ERP29 (Endoplasmic reticulum resident protein 29) in Felis catus [A0ABI8AEB0]

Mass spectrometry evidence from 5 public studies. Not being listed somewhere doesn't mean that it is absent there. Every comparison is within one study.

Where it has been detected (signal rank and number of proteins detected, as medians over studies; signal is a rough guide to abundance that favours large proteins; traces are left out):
- oocytes | no. 54 of 3200 (1 study)
- renal cortex | no. 250 of 2600 (1 study)
- renal medulla | no. 420 of 2400 (1 study)
- brain | no. 650 of 1300 (1 study)
- connective tissue | no. 840 of 1800 (1 study)

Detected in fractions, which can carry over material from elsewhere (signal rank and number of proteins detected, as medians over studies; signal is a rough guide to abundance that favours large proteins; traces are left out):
- kidney, amyloid fibril extract | no. 71 of 390 (1 study)